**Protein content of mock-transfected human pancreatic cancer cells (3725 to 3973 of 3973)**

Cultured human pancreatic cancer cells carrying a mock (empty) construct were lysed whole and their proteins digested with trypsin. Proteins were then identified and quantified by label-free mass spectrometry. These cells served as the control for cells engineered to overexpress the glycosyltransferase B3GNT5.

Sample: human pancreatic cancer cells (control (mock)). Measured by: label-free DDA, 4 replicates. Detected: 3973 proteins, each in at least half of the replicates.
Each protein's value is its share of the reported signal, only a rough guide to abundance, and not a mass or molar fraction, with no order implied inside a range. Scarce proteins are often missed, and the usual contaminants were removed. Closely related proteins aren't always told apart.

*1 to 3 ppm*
Adipose-secreted signaling protein (ADISSP)
ADP-ribosylhydrolase ARH3 (ADPRS)
Arf-GAP with GTPase, ANK repeat and PH domain-containing protein 3 (AGAP3)
Adenosylhomocysteinase 3 (AHCYL2)
Protein AHNAK2 (AHNAK2)
A-kinase anchor protein 1, mitochondrial (AKAP1)
RAC-beta serine/threonine-protein kinase (AKT2)
Anaphase-promoting complex subunit 5 (ANAPC5)
Protein angel homolog 2 (ANGEL2)
Serine/threonine-protein phosphatase 6 regulatory ankyrin repeat subunit A (ANKRD28)
Anthrax toxin receptor 1 (ANTXR1)
AP-1 complex subunit sigma-1A (AP1S1)
AP-3 complex subunit beta-2 (AP3B2)
AP-3 complex subunit sigma-2 (AP3S2)
DNA dC->dU-editing enzyme APOBEC-3F (APOBEC3F)
Brefeldin A-inhibited guanine nucleotide-exchange protein 2 (ARFGEF2)
Rho GTPase-activating protein 35 (ARHGAP35)
Rho GTPase-activating protein 5 (ARHGAP5)
Rho GTPase-activating protein 8 (ARHGAP8)
ADP-ribosylation factor-like protein 5B (ARL5B)
ADP-ribosylation factor-like protein 8A (ARL8A)
Autophagy-related protein 9A (ATG9A)
Atlastin-1 (ATL1)
Serine-protein kinase ATM (ATM)
Sodium/potassium-transporting ATPase subunit alpha-3 (ATP1A3)
Late secretory pathway protein AVL9 homolog (AVL9)
BAG family molecular chaperone regulator 3 (BAG3)
B-cell CLL/lymphoma 7 protein family member C (BCL7C)
Myc box-dependent-interacting protein 1 (BIN1)
Bromodomain-containing protein 4 (BRD4)
BRO1 domain-containing protein BROX (BROX)
C2 domain-containing protein 2 (C2CD2)
Caspase activity and apoptosis inhibitor 1 (CAAP1)
Macrophage-capping protein (CAPG)
E3 ubiquitin-protein ligase CBL (CBL)
Coiled-coil domain-containing protein 102A (CCDC102A)
Coiled-coil domain-containing protein 50 (CCDC50)
Borealin (CDCA8)
Cyclin-dependent kinase 13 (CDK13)
Cyclin-dependent kinase 4 (CDK4)
Chromodomain-helicase-DNA-binding protein 6 (CHD6)
Serine/threonine-protein kinase Chk2 (CHEK2)
Chondroitin sulfate glucuronyltransferase (CHPF2)
Dual specificity protein kinase CLK3 (CLK3)
Conserved oligomeric Golgi complex subunit 5 (COG5)
COP9 signalosome complex subunit 7b (COPS7B)
Cytokine receptor-like factor 3 (CRLF3)
Spliceosome-associated protein CWC27 homolog (CWC27)
Drebrin-like protein (DBNL)
Dynactin subunit 4 (DCTN4)
Protein DDI1 homolog 2 (DDI2)
DNA fragmentation factor subunit alpha (DFFA)
Deoxyhypusine synthase (DHPS)
Translation initiation factor eIF2B subunit beta (EIF2B2)
Eukaryotic translation initiation factor 4 gamma 3 (EIF4G3)
Echinoderm microtubule-associated protein-like 1 (EML1)
BRCA2-interacting transcriptional repressor EMSY (EMSY)
Receptor tyrosine-protein kinase erbB-2 (ERBB2)
DNA repair endonuclease XPF (ERCC4)
ERO1-like protein beta (ERO1B)
Membrane protein FAM174A (FAM174A)
Cyclin-G-associated kinase (GAK)
FAD-linked sulfhydryl oxidase ALR (GFER)
G patch domain-containing protein 1 (GPATCH1)
Gasdermin-E (GSDME)
Glycogen synthase kinase-3 alpha (GSK3A)
Glucoside xylosyltransferase 1 (GXYLT1)
HEAT repeat-containing protein 3 (HEATR3)
E3 ubiquitin-protein ligase HECTD1 (HECTD1)
Huntingtin-interacting protein 1-related protein (HIP1R)
Homeobox and leucine zipper protein Homez (HOMEZ)
Histone PARylation factor 1 (HPF1)
Intraflagellar transport protein 25 homolog (IFT25)
Inner centromere protein (INCENP)
Integrator complex subunit 6-like (INTS6L)
KN motif and ankyrin repeat domain-containing protein 2 (KANK2)
Lysine-specific demethylase 5B (KDM5B)
KIF-binding protein (KIFBP)
Importin subunit alpha-7 (KPNA6)
GTPase KRas (KRAS)
LIM and senescent cell antigen-like-containing domain protein 1 (LIMS1)
Leucine zipper protein 1 (LUZP1)
Mannosyl-oligosaccharide 1,2-alpha-mannosidase IB (MAN1A2)
Endoplasmic reticulum mannosyl-oligosaccharide 1,2-alpha-mannosidase (MAN1B1)
Mitogen-activated protein kinase 14 (MAPK14)
Mitogen-activated protein kinase 3 (MAPK3)
Protein max (MAX)
MTOR-associated protein MEAK7 (MEAK7)
Mediator of RNA polymerase II transcription subunit 12 (MED12)
Mesoderm induction early response protein 1 (MIER1)
Muskelin (MKLN1)
MORC family CW-type zinc finger protein 3 (MORC3)
Methionyl-tRNA formyltransferase, mitochondrial (MTFMT)
5-formyltetrahydrofolate cyclo-ligase (MTHFS)
Mevalonate kinase (MVK)
Major vault protein (MVP)
Myosin light chain 6B (MYL6B)
Unconventional myosin-XVIIIa (MYO18A)
Myogenesis-regulating glycosidase (MYORG)
NCK-interacting protein with SH3 domain (NCKIPSD)
Negative elongation factor B (NELFB)
NIF3-like protein 1 (NIF3L1)
NmrA-like family domain-containing protein 1 (NMRAL1)
Atrial natriuretic peptide receptor 2 (NPR2)
Kinetochore-associated protein NSL1 homolog (NSL1)
NudC domain-containing protein 1 (NUDCD1)
Diphosphoinositol polyphosphate phosphohydrolase 3-alpha (NUDT10)
Nucleoredoxin (NXN)
2'-5'-oligoadenylate synthase 3 (OAS3)
Origin recognition complex subunit 1 (ORC1)
P2X purinoceptor 4 (P2RX4)
Lymphokine-activated killer T-cell-originated protein kinase (PBK)
Pre-B-cell leukemia transcription factor-interacting protein 1 (PBXIP1)
Protocadherin beta-2 (PCDHB2)
PDZ domain-containing protein 8 (PDZD8)
Protein pelota homolog (PELO)
Peroxisomal membrane protein PEX13 (PEX13)
Protein-glucosylgalactosylhydroxylysine glucosidase (PGGHG)
PHD finger protein 10 (PHF10)
Phosphoinositide 3-kinase regulatory subunit 4 (PIK3R4)
PITH domain-containing protein 1 (PITHD1)
Plakophilin-4 (PKP4)
DNA polymerase delta subunit 3 (POLD3)
DNA-directed RNA polymerase III subunit RPC4 (POLR3D)
Liprin-alpha-1 (PPFIA1)
Protein phosphatase 1D (PPM1D)
Protein phosphatase 1 regulatory subunit 21 (PPP1R21)
DNA primase large subunit (PRIM2)
Ribose-phosphate pyrophosphokinase 1 (PRPS1)
Protein PRRC2B (PRRC2B)
Presenilin-2 (PSEN2)
26S proteasome non-ATPase regulatory subunit 9 (PSMD9)
Pumilio homolog 1 (PUM1)
Pumilio homolog 2 (PUM2)
Transcriptional regulator QRICH1 (QRICH1)
Rac GTPase-activating protein 1 (RACGAP1)
Ras-related protein Rap-2c (RAP2C)
REST corepressor 3 (RCOR3)
2-iminobutanoate/2-iminopropanoate deaminase (RIDA)
RILP-like protein 1 (RILPL1)
Serine/threonine-protein kinase RIO1 (RIOK1)
Ribonuclease H2 subunit B (RNASEH2B)
RING finger protein 214 (RNF214)
Ribosomal protein S6 kinase alpha-1 (RPS6KA1)
Ribosomal protein S6 kinase alpha-3 (RPS6KA3)
Ras-responsive element-binding protein 1 (RREB1)
Lysine-specific demethylase 9 (RSBN1)
RNA 3'-terminal phosphate cyclase (RTCA)
Sal-like protein 3 (SALL3)
Myotubularin-related protein 5 (SBF1)
Sec1 family domain-containing protein 2 (SCFD2)
SCY1-like protein 2 (SCYL2)
Protein transport protein Sec24B (SEC24B)
Selenocysteine insertion sequence-binding protein 2 (SECISBP2)
Sentrin-specific protease 7 (SENP7)
Endophilin-B1 (SH3GLB1)
SH3 domain-containing kinase-binding protein 1 (SH3KBP1)
NAD-dependent protein deacylase sirtuin-5, mitochondrial (SIRT5)
Homeobox protein SIX4 (SIX4)
SLAIN motif-containing protein 2 (SLAIN2)
Glucose-6-phosphate exchanger SLC37A4 (SLC37A4)
Sodium/hydrogen exchanger 1 (SLC9A1)
STE20-like serine/threonine-protein kinase (SLK)
SWI/SNF complex subunit SMARCC1 (SMARCC1)
Sorting nexin-7 (SNX7)
Protein SPT2 homolog (SPTY2D1)
Sequestosome-1 (SQSTM1)
Signal transducer and activator of transcription 3 (STAT3)
Syntaxin-16 (STX16)
Succinyl-CoA:glutarate CoA-transferase (SUGCT)
Transcriptional adapter 2-beta (TADA2B)
Transcription initiation factor TFIID subunit 7 (TAF7)
TBC1 domain family member 10B (TBC1D10B)
Serine/threonine-protein kinase TBK1 (TBK1)
TATA box-binding protein-like 1 (TBPL1)
Transcription factor AP-4 (TFAP4)
Transportin-2 (TNPO2)
Toll-interacting protein (TOLLIP)
Trafficking protein particle complex subunit 12 (TRAPPC12)
Trafficking protein particle complex subunit 5 (TRAPPC5)
Cdc42-interacting protein 4 (TRIP10)
Activating signal cointegrator 1 (TRIP4)
tRNA (adenine(58)-N(1))-methyltransferase, mitochondrial (TRMT61B)
tRNA-splicing endonuclease subunit Sen54 (TSEN54)
Gamma-taxilin (TXLNG)
Ubiquinol-cytochrome c reductase complex assembly factor 1 (UQCC1)
Upstream stimulatory factor 1 (USF1)
Ubiquitin carboxyl-terminal hydrolase 8 (USP8)
Deubiquitinating protein VCPIP1 (VCPIP1)
Vacuolar protein sorting-associated protein 18 homolog (VPS18)
Vacuolar protein sorting-associated protein 4A (VPS4A)
WW domain-binding protein 4 (WBP4)
WD repeat-containing protein 11 (WDR11)
WD repeat-containing protein 44 (WDR44)
Exportin-4 (XPO4)
Ubiquitin thioesterase OTU1 (YOD1)
YTH domain-containing family protein 3 (YTHDF3)
Zinc finger MYND domain-containing protein 11 (ZMYND11)

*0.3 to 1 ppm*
Alpha-actinin-3 (ACTN3)
Phospholipid transfer protein C2CD2L (C2CD2L)
Chromodomain-helicase-DNA-binding protein 9 (CHD9)
Copine-7 (CPNE7)
ATP-dependent RNA helicase DDX19A (DDX19A)
DENN domain-containing protein 4C (DENND4C)
Deoxyribose-phosphate aldolase (DERA)
Probable ATP-dependent RNA helicase DHX34 (DHX34)
Dihydropyrimidinase-related protein 5 (DPYSL5)
Elongator complex protein 2 (ELP2)
Exocyst complex component 4 (EXOC4)
Protein farnesyltransferase/geranylgeranyltransferase type-1 subunit alpha (FNTA)
Genetic suppressor element 1 (GSE1)
Glutathione S-transferase C-terminal domain-containing protein (GSTCD)
Intracellular hyaluronan-binding protein 4 (HABP4)
Haloacid dehalogenase-like hydrolase domain-containing protein 2 (HDHD2)
Non-histone chromosomal protein HMG-14 (HMGN1)
Importin-11 (IPO11)
Kinesin-like protein KIF20B (KIF20B)
Kinesin-like protein KIF21A (KIF21A)
Keratin, type II cytoskeletal 8 (KRT8)
L-lactate dehydrogenase C chain (LDHC)
DNA ligase 1 (LIG1)
Leucine-rich repeat-containing protein 40 (LRRC40)
Melanoma-associated antigen D1 (MAGED1)
Dual specificity mitogen-activated protein kinase kinase 7 (MAP2K7)
MAP7 domain-containing protein 3 (MAP7D3)
Myosin-14 (MYH14)
Condensin-2 complex subunit D3 (NCAPD3)
Phosphofurin acidic cluster sorting protein 1 (PACS1)
3-phosphoinositide-dependent protein kinase 1 (PDPK1)
Prefoldin subunit 1 (PFDN1)
Polyhomeotic-like protein 2 (PHC2)
Pirin (PIR)
Polyamine-modulated factor 1 (PMF1)
Serine/threonine-protein phosphatase 2A 56 kDa regulatory subunit gamma isoform (PPP2R5C)
Exopolyphosphatase PRUNE1 (PRUNE1)
Proteasome activator complex subunit 4 (PSME4)
tRNA pseudouridine synthase-like 1 (PUSL1)
RANBP2-like and GRIP domain-containing protein 1 (RGPD1)
RUN and FYVE domain-containing protein 1 (RUFY1)
Serine/threonine-protein kinase 26 (STK26)
Protein-glutamine gamma-glutamyltransferase 2 (TGM2)
Triokinase/FMN cyclase (TKFC)
Transcription termination factor 2 (TTF2)
Ubiquitin carboxyl-terminal hydrolase 24 (USP24)
Vacuolar protein sorting-associated protein 26B (VPS26B)
Vam6/Vps39-like protein (VPS39)
Vacuolar protein sorting-associated protein 52 homolog (VPS52)
YEATS domain-containing protein 2 (YEATS2)
Threonylcarbamoyl-AMP synthase (YRDC)